## Epop (Elongin BC and Polycomb repressive complex 2-associated protein) in Mus musculus [Q7TNS8]

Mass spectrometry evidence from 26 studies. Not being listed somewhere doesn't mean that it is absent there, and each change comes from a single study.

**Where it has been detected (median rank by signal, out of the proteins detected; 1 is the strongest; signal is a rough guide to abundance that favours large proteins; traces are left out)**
• embryonic stem cells; rank 2900 of 5100 (12 studies, middle half 2500 to 3400)
• pluripotent stem cells; rank 3700 of 7000 (1 study)
• CGR8 cells; rank 3600 of 6000 (1 study)

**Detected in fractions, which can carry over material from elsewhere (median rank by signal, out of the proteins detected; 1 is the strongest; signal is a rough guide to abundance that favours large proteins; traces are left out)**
• embryonic stem cells, chromatin; rank 970 of 6100 (2 studies, 810 to 1100)
• embryonic stem cells, nucleus; rank 1300 of 6700 (1 study)
• embryonic stem cells, nuclear extract; rank 1100 of 3800 (1 study)

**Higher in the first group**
• mouse embryonic fibroblasts and early iPSC colonies during reprogramming with Yamanaka factors; CYLD-deficient vs wild-type, day 4 of reprogramming: quantified only in KO day 4 (n=3)

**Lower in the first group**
• chromatin purified by SPACE from 46C mouse embryonic stem cells; 2i + LIF medium vs serum + LIF medium: 2.1x (n=2)
• epiblast-like cells differentiated for 48 h from mouse J1 embryonic stem cells vs naive mouse J1 embryonic stem cells cultured in 2i/LIF; epiblast-like cells (48 h differentiation) vs naive embryonic stem cells, both wild type: 1.6x (n=3)

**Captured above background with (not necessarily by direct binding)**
• nuclear extracts of mouse embryonic stem cells incubated with beads; Klf2 pull-down vs control pull-down: quantified only in Klf2 pull-down (n=2, technical repeats)
• streptavidin pull-downs of nuclear lysates from mouse embryonic stem cells expressing BASU-tagged constructs; CBX1 reader-BASU pull-down vs nuclear BASU alone: quantified only in CBX1 reader (n=4)
• streptavidin pull-downs of nuclear lysates from mouse embryonic stem cells expressing BASU-tagged constructs; CBX7 reader-BASU pull-down vs nuclear BASU alone: quantified only in CBX7 reader (n=4)
• streptavidin pull-downs of nuclear lysates from mouse embryonic stem cells expressing BASU-tagged constructs; TAF3 reader-BASU pull-down vs nuclear BASU alone: quantified only in TAF3 reader (n=4)
• mitotic lysate pellet of metaphase-arrested mouse E14Tg2a embryonic stem cells; flow-sorted mitotic chromosomes vs mitotic lysate pellet: quantified only in Sorted chromosomes (n=3)
• co-immunoprecipitations from wild-type mouse embryonic stem cells; EED pull-down vs control IgG: quantified only in EED pull-down (n=3)
• anti-FLAG pull-downs from nuclear extracts of mouse embryonic stem cells; Flag-SUZ12-L pull-down vs untagged Suz12 knockout: quantified only in SUZ12-L rescue (n=3)
• anti-FLAG pull-downs from nuclear extracts of mouse embryonic stem cells; Flag-SUZ12-S pull-down vs untagged Suz12 knockout: quantified only in SUZ12-S rescue (n=3)
• immunoprecipitations from nuclear extracts of mouse E14 embryonic stem cells; anti-SUZ12 IP vs IgG control IP: quantified only in SUZ12 WT (n=3)
• anti-FLAG pull-downs from testis nuclear extracts of adult mice; Flag-EZH1 pull-down vs untagged control: quantified only in EZH1-Flag (n=3)